== SC24C protein (SEC24C), Gallus gallus ==

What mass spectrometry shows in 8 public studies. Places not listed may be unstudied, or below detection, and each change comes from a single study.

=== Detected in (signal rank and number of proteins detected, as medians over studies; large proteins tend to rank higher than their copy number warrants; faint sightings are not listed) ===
- liver	no. 610 of 5300 (1 study)
- bursa of Fabricius (Gallus gallus with Reticuloendotheliosis virus)	no. 720 of 5600 (1 study)
- embryonic fibroblasts	no. 620 of 2300 (1 study)
- chondrogenic micromass culture	no. 1100 of 5900 (1 study)
- DT40 cells	no. 1100 of 5100 (2 studies, 870 to 1300)
- midbrain	no. 1200 of 5800 (1 study)
- brain	no. 1300 of 6300 (1 study)

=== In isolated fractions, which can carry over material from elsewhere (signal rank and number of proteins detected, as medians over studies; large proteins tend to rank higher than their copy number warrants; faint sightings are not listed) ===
- DT40 cells, chromatin	no. 1600 of 5700 (1 study)

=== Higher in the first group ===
- day 15 vs day 1 of chondrogenic culture, in chondrogenic micromass cultures from chicken embryonic limb bud chondroprogenitor cells: 2.1-fold (n=3)
- day 6 vs day 1 of chondrogenic culture, in chondrogenic micromass cultures from chicken embryonic limb bud chondroprogenitor cells: 2.1-fold (n=3)